== Cathepsin D (CTSD) in Gallus gallus ==

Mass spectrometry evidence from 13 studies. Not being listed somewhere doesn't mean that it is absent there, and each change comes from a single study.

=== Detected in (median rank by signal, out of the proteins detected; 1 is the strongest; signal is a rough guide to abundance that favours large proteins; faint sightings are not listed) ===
upper beak epithelium	rank 37 of 1500 (1 study)
egg tooth	rank 75 of 1400 (1 study)
bursa of Fabricius (Gallus gallus with Reticuloendotheliosis virus)	rank 370 of 5600 (1 study)
DF-1 cells (Gallus gallus with Infectious bursal disease virus)	rank 300 of 2900 (1 study)
DF-1 cells	rank 300 of 2800 (1 study)
brain	rank 520 of 6300 (1 study)
liver	rank 460 of 3300 (2 studies, 240 to 680)
embryonic fibroblasts	rank 390 of 2300 (1 study)
midbrain	rank 650 of 5800 (1 study)
breast muscle	rank 350 of 1300 (1 study)
skeletal muscle	rank 660 of 1000 (1 study)
DT40 cells	rank 2700 of 6100 (1 study)

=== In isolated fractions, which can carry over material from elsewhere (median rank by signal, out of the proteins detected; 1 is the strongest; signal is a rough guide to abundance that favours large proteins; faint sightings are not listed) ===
pectoralis major muscle, sarcoplasmic reticulum	rank 400 of 1700 (1 study)

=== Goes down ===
resilient vs susceptible birds, 48 h after H7N1 HPAIV infection [blood plasma of Ross 308 broiler chickens]: 3.9-fold (n=2)

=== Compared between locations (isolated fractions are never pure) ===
migrasomes (collagen) vs cell body [Gallus gallus embryo cells]: 2.6-fold higher (n=3)
migrasomes (trypsin) vs cell body [Gallus gallus embryo cells]: 2.6-fold higher (n=2)